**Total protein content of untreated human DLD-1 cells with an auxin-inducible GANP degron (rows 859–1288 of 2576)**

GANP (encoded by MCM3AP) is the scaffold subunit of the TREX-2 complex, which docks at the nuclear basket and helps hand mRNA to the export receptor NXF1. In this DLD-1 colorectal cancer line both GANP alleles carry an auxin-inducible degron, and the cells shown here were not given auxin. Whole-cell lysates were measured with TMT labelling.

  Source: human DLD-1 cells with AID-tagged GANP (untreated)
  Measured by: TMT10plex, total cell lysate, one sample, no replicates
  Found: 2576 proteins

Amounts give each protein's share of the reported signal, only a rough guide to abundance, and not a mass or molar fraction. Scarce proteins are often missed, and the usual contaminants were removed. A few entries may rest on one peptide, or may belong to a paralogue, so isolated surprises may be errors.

859. AP2A2 [140 ppm]
860. NUP98 [140 ppm]
861. CSNK1A1 [140 ppm]
862. NKRF [140 ppm]
863. MYH14 [140 ppm]
864. EIF4E [140 ppm]
865. CDC5L [140 ppm]
866. SNRPD3 [140 ppm]
867. WFS1 [140 ppm]
868. IGF2BP3 [140 ppm]
869. DNAJC9 [140 ppm]
870. RBBP4 [140 ppm]
871. RHOG [140 ppm]
872. WDR12 [140 ppm]
873. ACOX1 [140 ppm]
874. CFL2 [140 ppm]
875. CUL1 [140 ppm]
876. EIF3J [140 ppm]
877. H1-0 [140 ppm]
878. NOL6 [140 ppm]
879. DYNLL1 [140 ppm]
880. SEC23B [140 ppm]
881. EMC1 [140 ppm]
882. LARP1 [140 ppm]
883. MRPL1 [140 ppm]
884. SRRM1 [140 ppm]
885. NUP205 [140 ppm]
886. MYO18A [140 ppm]
887. RNF20 [140 ppm]
888. WDR3 [130 ppm]
889. CBFB [130 ppm]
890. UTP4 [130 ppm]
891. POLD1 [130 ppm]
892. NCAPG [130 ppm]
893. UACA [130 ppm]
894. PCM1 [130 ppm]
895. PFKL [130 ppm]
896. RNPS1 [130 ppm]
897. UCHL5 [130 ppm]
898. WDR82 [130 ppm]
899. MOGS [130 ppm]
900. KLC2 [130 ppm]
901. AP1B1 [130 ppm]
902. YTHDC1 [130 ppm]
903. SNRPE [130 ppm]
904. SRSF4 [130 ppm]
905. TAX1BP1 [130 ppm]
906. ADRM1 [130 ppm]
907. USP10 [130 ppm]
908. HNRNPLL [130 ppm]
909. MRE11 [130 ppm]
910. SUMO1 [130 ppm]
911. RRBP1 [130 ppm]
912. CD2BP2 [130 ppm]
913. NUP153 [130 ppm]
914. PCNP [130 ppm]
915. MTDH [130 ppm]
916. RPA2 [130 ppm]
917. STAU1 [130 ppm]
918. LEMD3 [130 ppm]
919. TXLNA [130 ppm]
920. LGALS8 [130 ppm]
921. HTATSF1 [130 ppm]
922. LGALS3BP [130 ppm]
923. SMARCE1 [130 ppm]
924. THOC2 [130 ppm]
925. RRS1 [130 ppm]
926. LUZP1 [130 ppm]
927. CSTF2 [130 ppm]
928. NEDD8 [130 ppm]
929. PRKRA [130 ppm]
930. NOL11 [130 ppm]
931. ARGLU1 [120 ppm]
932. UFD1 [120 ppm]
933. WDR77 [120 ppm]
934. H1-5 [120 ppm]
935. LAMB1 [120 ppm]
936. HDAC1 [120 ppm]
937. ZRANB2 [120 ppm]
938. EDC4 [120 ppm]
939. SNRPD1 [120 ppm]
940. PPIG [120 ppm]
941. EHD4 [120 ppm]
942. NMT1 [120 ppm]
943. PPFIBP1 [120 ppm]
944. FAM120A [120 ppm]
945. RBM10 [120 ppm]
946. RFC3 [120 ppm]
947. WDHD1 [120 ppm]
948. MPHOSPH10 [120 ppm]
949. ABCD3 [120 ppm]
950. SPAG9 [120 ppm]
951. CIRBP [120 ppm]
952. SART1 [120 ppm]
953. UTP15 [120 ppm]
954. CAMK2D [120 ppm]
955. TP53BP1 [120 ppm]
956. THOC1 [120 ppm]
957. NOP10 [120 ppm]
958. SMARCC1 [120 ppm]
959. WBP11 [120 ppm]
960. CPSF3 [120 ppm]
961. GIGYF2 [120 ppm]
962. GRN [120 ppm]
963. LLGL2 [120 ppm]
964. LRRFIP1 [120 ppm]
965. NUCKS1 [120 ppm]
966. EML4 [120 ppm]
967. ARPC1A [120 ppm]
968. PAPSS2 [120 ppm]
969. CPSF1 [120 ppm]
970. GOLGA2 [120 ppm]
971. RBM8A [120 ppm]
972. CHTOP [120 ppm]
973. SAMM50 [120 ppm]
974. RAB10 [120 ppm]
975. NUP133 [120 ppm]
976. SF3A2 [120 ppm]
977. KPNA4 [110 ppm]
978. LIMS1 [110 ppm]
979. PXN [110 ppm]
980. CRNKL1 [110 ppm]
981. RFC5 [110 ppm]
982. EMD [110 ppm]
983. CPSF6 [110 ppm]
984. AP1G1 [110 ppm]
985. PWP2 [110 ppm]
986. SLK [110 ppm]
987. GOLGA3 [110 ppm]
988. NPLOC4 [110 ppm]
989. DNTTIP2 [110 ppm]
990. PODXL [110 ppm]
991. RIF1 [110 ppm]
992. PQBP1 [110 ppm]
993. CLPB [110 ppm]
994. NCOA5 [110 ppm]
995. PIN4 [110 ppm]
996. NDUFS6 [110 ppm]
997. NSA2 [110 ppm]
998. MAP4 [110 ppm]
999. EEF1E1 [110 ppm]
1000. PPIH [110 ppm]
1001. ATP13A1 [110 ppm]
1002. IST1 [110 ppm]
1003. SYMPK [110 ppm]
1004. PDLIM7 [110 ppm]
1005. ACTR1A [110 ppm]
1006. MSH2 [110 ppm]
1007. BAIAP2L1 [110 ppm]
1008. AFDN [110 ppm]
1009. NXF1 [110 ppm]
1010. FAM98B [110 ppm]
1011. UTP6 [110 ppm]
1012. POLR1C [110 ppm]
1013. CDKN2AIP [110 ppm]
1014. LYAR [110 ppm]
1015. UHRF1 [110 ppm]
1016. CRYBG2 [110 ppm]
1017. BYSL [110 ppm]
1018. PHF5A [110 ppm]
1019. IK [110 ppm]
1020. IGF2BP2 [110 ppm]
1021. NUP107 [110 ppm]
1022. ATAD3A [110 ppm]
1023. CPSF7 [110 ppm]
1024. NUP160 [110 ppm]
1025. SRSF5 [110 ppm]
1026. HSPA14 [110 ppm]
1027. FLOT1 [110 ppm]
1028. TMEM43 [100 ppm]
1029. GIPC1 [100 ppm]
1030. BUD31 [100 ppm]
1031. GAR1 [100 ppm]
1032. FLOT2 [100 ppm]
1033. GNAI2 [100 ppm]
1034. TRAM1 [100 ppm]
1035. PWP1 [100 ppm]
1036. FNDC3A [100 ppm]
1037. CPSF2 [100 ppm]
1038. EWSR1 [100 ppm]
1039. KIF2A [100 ppm]
1040. CDC42BPB [100 ppm]
1041. BAIAP2 [100 ppm]
1042. PELO [100 ppm]
1043. CRYBG1 [100 ppm]
1044. RAD23B [100 ppm]
1045. UTP14A [100 ppm]
1046. PPP1CA [100 ppm]
1047. KDM3B [100 ppm]
1048. HMGA1 [100 ppm]
1049. MUC5AC [100 ppm]
1050. TRMT112 [99 ppm]
1051. NUFIP2 [99 ppm]
1052. CEMIP2 [99 ppm]
1053. RBM22 [99 ppm]
1054. MAK16 [99 ppm]
1055. OGT [99 ppm]
1056. HDAC2 [98 ppm]
1057. CASK [98 ppm]
1058. LIN7C [98 ppm]
1059. GTF2F1 [98 ppm]
1060. ABI1 [97 ppm]
1061. TIAL1 [97 ppm]
1062. APOBEC3B [97 ppm]
1063. LIG3 [96 ppm]
1064. PFKM [96 ppm]
1065. LSG1 [95 ppm]
1066. NFXL1 [95 ppm]
1067. SH3BP4 [95 ppm]
1068. SMARCB1 [94 ppm]
1069. CDC42BPA [94 ppm]
1070. FAM98A [94 ppm]
1071. USP39 [94 ppm]
1072. DHX30 [94 ppm]
1073. DPY30 [93 ppm]
1074. HEXIM1 [93 ppm]
1075. EMG1 [93 ppm]
1076. RPL22L1 [93 ppm]
1077. EGFR [93 ppm]
1078. CHAF1B [93 ppm]
1079. CMAS [93 ppm]
1080. COPG2 [93 ppm]
1081. CDCP1 [93 ppm]
1082. NCBP2 [93 ppm]
1083. WDR18 [93 ppm]
1084. SEC13 [93 ppm]
1085. GPKOW [93 ppm]
1086. MDN1 [92 ppm]
1087. SEC24C [92 ppm]
1088. PELP1 [91 ppm]
1089. OCLN [91 ppm]
1090. MPRIP [91 ppm]
1091. ITGB5 [91 ppm]
1092. SMARCC2 [91 ppm]
1093. PPIL4 [90 ppm]
1094. EPHA2 [90 ppm]
1095. POLE3 [90 ppm]
1096. AKAP9 [90 ppm]
1097. SLTM [90 ppm]
1098. KPNA6 [89 ppm]
1099. POLR1B [89 ppm]
1100. SLC16A1 [88 ppm]
1101. NUP54 [88 ppm]
1102. CRAT [88 ppm]
1103. GNL1 [88 ppm]
1104. TWF2 [88 ppm]
1105. AP1M2 [88 ppm]
1106. SEPHS1 [87 ppm]
1107. ANLN [87 ppm]
1108. WDR36 [87 ppm]
1109. DHX29 [87 ppm]
1110. RPRD2 [86 ppm]
1111. RAB11FIP1 [86 ppm]
1112. FAM91A1 [86 ppm]
1113. NMD3 [86 ppm]
1114. BRIX1 [85 ppm]
1115. BCAS2 [85 ppm]
1116. DDX23 [85 ppm]
1117. EXOSC1 [85 ppm]
1118. PPP1CC [85 ppm]
1119. GNAS [85 ppm]
1120. RAB35 [85 ppm]
1121. KIF23 [85 ppm]
1122. BMS1 [85 ppm]
1123. ISOC1 [84 ppm]
1124. DDX47 [84 ppm]
1125. HBS1L [84 ppm]
1126. GTF3C1 [84 ppm]
1127. TSR1 [83 ppm]
1128. ASH2L [83 ppm]
1129. SKIC8 [83 ppm]
1130. DDX54 [83 ppm]
1131. RPS27 [83 ppm]
1132. SNRPC [82 ppm]
1133. SEC23A [82 ppm]
1134. YARS2 [82 ppm]
1135. AATF [82 ppm]
1136. MFAP1 [82 ppm]
1137. EXOSC9 [82 ppm]
1138. APP [82 ppm]
1139. DLG1 [81 ppm]
1140. KIF2C [81 ppm]
1141. SCAF4 [81 ppm]
1142. NOB1 [81 ppm]
1143. MAGT1 [81 ppm]
1144. ATAD2 [80 ppm]
1145. RNF40 [80 ppm]
1146. PPP1R10 [80 ppm]
1147. ARHGAP35 [79 ppm]
1148. SEPTIN10 [79 ppm]
1149. ANAPC7 [79 ppm]
1150. TPX2 [78 ppm]
1151. CHAMP1 [78 ppm]
1152. GNAI3 [78 ppm]
1153. DNMT1 [78 ppm]
1154. AP3D1 [78 ppm]
1155. SEC24A [78 ppm]
1156. NUP37 [77 ppm]
1157. PLOD2 [77 ppm]
1158. AQR [77 ppm]
1159. ZC3H15 [77 ppm]
1160. PRPF31 [77 ppm]
1161. GTF3C5 [77 ppm]
1162. ARRB1 [76 ppm]
1163. WDR75 [76 ppm]
1164. CSTF1 [76 ppm]
1165. ICAM1 [76 ppm]
1166. GTF3C4 [76 ppm]
1167. ITPRID2 [75 ppm]
1168. MTA2 [75 ppm]
1169. CD55 [75 ppm]
1170. RCC1 [75 ppm]
1171. CWC15 [75 ppm]
1172. MACF1 [75 ppm]
1173. NUP88 [75 ppm]
1174. TBL1XR1 [75 ppm]
1175. RSF1 [75 ppm]
1176. EHHADH [75 ppm]
1177. RRP1 [75 ppm]
1178. FKBP15 [74 ppm]
1179. SDAD1 [74 ppm]
1180. SUPT4H1 [74 ppm]
1181. NOC3L [74 ppm]
1182. MRPL19 [74 ppm]
1183. BCCIP [73 ppm]
1184. PLOD1 [73 ppm]
1185. ATXN2 [73 ppm]
1186. CIZ1 [73 ppm]
1187. NFKB1 [73 ppm]
1188. CDC40 [73 ppm]
1189. HACD3 [73 ppm]
1190. LUC7L [73 ppm]
1191. TNS3 [73 ppm]
1192. GTF2B [73 ppm]
1193. ABLIM1 [73 ppm]
1194. ZNF622 [73 ppm]
1195. SVIL [72 ppm]
1196. XAB2 [72 ppm]
1197. SNX9 [72 ppm]
1198. PICALM [72 ppm]
1199. PPP1R21 [72 ppm]
1200. LUC7L3 [72 ppm]
1201. EXOSC10 [72 ppm]
1202. DNAJA3 [72 ppm]
1203. GNL2 [72 ppm]
1204. NUP62 [72 ppm]
1205. ESYT2 [71 ppm]
1206. EEF1A2 [71 ppm]
1207. SRBD1 [71 ppm]
1208. ZCCHC8 [70 ppm]
1209. WASF2 [70 ppm]
1210. CDK9 [70 ppm]
1211. ARHGEF2 [70 ppm]
1212. YLPM1 [70 ppm]
1213. AAAS [69 ppm]
1214. NCAPG2 [69 ppm]
1215. SUN2 [69 ppm]
1216. PYCR2 [69 ppm]
1217. TRRAP [69 ppm]
1218. CYFIP1 [69 ppm]
1219. POLR2E [69 ppm]
1220. KPNA1 [69 ppm]
1221. POLD2 [68 ppm]
1222. DDX39A [68 ppm]
1223. RRP15 [68 ppm]
1224. PAF1 [68 ppm]
1225. YTHDF3 [68 ppm]
1226. PUM3 [68 ppm]
1227. SMARCA4 [67 ppm]
1228. SNRPB2 [67 ppm]
1229. WDR70 [67 ppm]
1230. ATAD3B [67 ppm]
1231. PIH1D1 [67 ppm]
1232. VRK1 [67 ppm]
1233. DIP2B [67 ppm]
1234. NHP2 [67 ppm]
1235. BAZ1B [67 ppm]
1236. HIP1 [67 ppm]
1237. PYM1 [66 ppm]
1238. SIN3A [66 ppm]
1239. NOP14 [66 ppm]
1240. SARG [66 ppm]
1241. AP3M1 [65 ppm]
1242. TBL2 [65 ppm]
1243. SCCPDH [65 ppm]
1244. RAC1 [64 ppm]
1245. POP1 [64 ppm]
1246. DHX36 [64 ppm]
1247. DHX16 [64 ppm]
1248. TRMT6 [64 ppm]
1249. EXOSC6 [64 ppm]
1250. SLC4A1AP [63 ppm]
1251. PRKACA [63 ppm]
1252. PAWR [63 ppm]
1253. XRCC1 [63 ppm]
1254. RIOX2 [63 ppm]
1255. RBM47 [63 ppm]
1256. RCL1 [63 ppm]
1257. CC2D1A [63 ppm]
1258. PPP1R13L [63 ppm]
1259. H1-10 [63 ppm]
1260. THOC6 [63 ppm]
1261. WDR33 [63 ppm]
1262. CCDC86 [62 ppm]
1263. PPP2CA [62 ppm]
1264. DDX24 [62 ppm]
1265. LAS1L [62 ppm]
1266. PPFIA1 [62 ppm]
1267. GATAD2B [62 ppm]
1268. YTHDC2 [62 ppm]
1269. ESF1 [61 ppm]
1270. MRPS9 [61 ppm]
1271. PBRM1 [61 ppm]
1272. EXOSC8 [61 ppm]
1273. ABCC4 [61 ppm]
1274. DDX50 [61 ppm]
1275. EPB41L1 [61 ppm]
1276. LSM14A [61 ppm]
1277. ENDOD1 [61 ppm]
1278. PNKP [60 ppm]
1279. RPF2 [60 ppm]
1280. DAG1 [60 ppm]
1281. KIAA1217 [60 ppm]
1282. PTBP3 [60 ppm]
1283. CENPF [60 ppm]
1284. HERC2 [59 ppm]
1285. H1-3 [59 ppm]
1286. CIT [59 ppm]
1287. WTAP [59 ppm]
1288. UTP18 [59 ppm]